**Mus musculus Armcx1, Armadillo repeat-containing X-linked protein 1**

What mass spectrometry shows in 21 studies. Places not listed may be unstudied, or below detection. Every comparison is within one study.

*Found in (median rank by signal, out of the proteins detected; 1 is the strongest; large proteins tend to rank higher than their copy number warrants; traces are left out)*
MIN6 cells	no. 2100 of 8300 (1 study)
fetal liver HSPCs	no. 1800 of 3300 (1 study)
muscle stem cells	no. 2600 of 6900 (1 study)
C2C12 cells	no. 3400 of 7200 (1 study)
cortical neurons	no. 3300 of 5800 (2 studies, 2700 to 3900)
cortical astrocytes	no. 3900 of 6500 (1 study)
primary myoblasts	no. 3900 of 6000 (1 study)
embryo head	no. 4400 of 7400 (1 study)
embryonic fibroblasts	no. 5100 of 7900 (2 studies, 4700 to 5400)
dorsal root ganglion	no. 5400 of 8800 (2 studies, 4100 to 6800)
pancreatic islets	no. 5500 of 8500 (2 studies, 5300 to 5800)
glomeruli	no. 6400 of 9700 (1 study)

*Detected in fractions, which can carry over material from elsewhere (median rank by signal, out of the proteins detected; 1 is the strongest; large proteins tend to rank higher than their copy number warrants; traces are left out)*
C2C12 cells, nucleus	no. 1400 of 5800 (1 study)

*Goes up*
Compound 27 Elovl1 inhibitor (7 days) vs vehicle — membrane fraction of bone marrow cells from INR leukemic mice co-cultured with bone marrow endothelial cells — 2.5× (n=3)
CYLD-deficient vs wild-type, day 3 of reprogramming — mouse embryonic fibroblasts and early iPSC colonies during reprogramming with Yamanaka factors — 2× (n=3)
120 h vs 0 h — mouse embryonic stem cell-derived gastruloids — quantified only in 120 h (n=3)
32 °C vs 37 °C, both in 350 mOsm/l medium — quiescent primary lung fibroblasts from mice, grown to confluence in culture — 2× (n=2)

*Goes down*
day 3 vs day 0 of reprogramming, CYLD-deficient — mouse embryonic fibroblasts and early iPSC colonies during reprogramming with Yamanaka factors — 2.8× (n=3)
low arginine vs normal arginine medium, both with DMSO — mouse MBEC4 brain microvascular endothelial cells — 2.3× (n=3)
low arginine vs normal arginine medium, both with GCN2iB — mouse MBEC4 brain microvascular endothelial cells — quantified only in GCN2iB control (n=3)

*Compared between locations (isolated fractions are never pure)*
dorsal spinal cord vs dorsal root ganglia — Mus musculus — 3.6× lower (n=6)